# rpsM Small ribosomal subunit protein uS13 in Staphylococcus aureus [Q2FW30]

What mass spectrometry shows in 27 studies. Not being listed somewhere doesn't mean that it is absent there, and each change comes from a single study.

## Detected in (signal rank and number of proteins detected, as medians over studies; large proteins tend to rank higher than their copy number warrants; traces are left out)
cultured cells	rank 56 of 1300 (21 studies, middle half 36 to 120)

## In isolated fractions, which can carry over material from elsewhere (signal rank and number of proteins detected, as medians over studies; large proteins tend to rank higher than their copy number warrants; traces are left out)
cultured cells, cell surface	rank 30 of 540 (2 studies, 29 to 31)
cultured cells, cytoplasm	rank 98 of 730 (1 study)
cultured cells, culture medium	rank 110 of 620 (3 studies, 100 to 150)

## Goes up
pknB deletion vs wild type, in Staphylococcus aureus cultures exposed to acidic DMEM: 1.5× (n=4)
monensin-resistant mutant 4 vs susceptible parent strain, in Staphylococcus aureus USA300 JE2 strains grown in Mueller-Hinton broth: 1.4× (n=2)
6 h vs 3 h of growth, in secreted proteins from Staphylococcus aureus USA300 LAC cultures grown in TSB: 1.8× (n=4)
16 h vs 3 h of growth, in secreted proteins from Staphylococcus aureus USA300 LAC cultures grown in TSB: 3× (n=4)

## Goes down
SS1045B (0.5 uM, 18 h) vs DMSO vehicle, in culture supernatant (secretome) of methicillin-resistant Staphylococcus aureus MRSA-1369 grown in chemically defined medium: 1.4× (n=3)
cefazolin (16 µg/mL) vs untreated, in Staphylococcus aureus USA300 JE2 cultures in BHI broth: 1.8× (n=3)
growth on bovine serum vs growth on BHI, in Staphylococcus aureus JE2 (MRSA) cultures grown on agar: 2.7× (n=5)
growth in milk vs growth on BHI, in Staphylococcus aureus JE2 (MRSA) cultures grown on agar: 3.2× (n=5)

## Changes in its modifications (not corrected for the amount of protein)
S84 phosphorylation (Q2FW30): stp deletion vs wild type, in Staphylococcus aureus cultures exposed to acidic DMEM: 1.9× higher (n=4)
S85 phosphorylation (Q2FW30): acidic pH 5.5 vs pH 7.4, wild type, in Staphylococcus aureus NCTC 8325 cells: 8.3× higher (n=4)
T73 phosphorylation (Q2FW30): stp deletion vs wild type, both at pH 5.5, in Staphylococcus aureus NCTC 8325 cells: 23× higher (n=4)